**La protein 1 (LOC100786016), Glycine max**

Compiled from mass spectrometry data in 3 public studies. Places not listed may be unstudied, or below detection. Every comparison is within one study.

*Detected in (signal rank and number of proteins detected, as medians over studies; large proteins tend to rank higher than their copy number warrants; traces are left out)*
alternative protein food; rank 2800 of 4300 (1 study)
root; rank 3400 of 5500 (1 study)
leaf; rank 4500 of 7200 (1 study)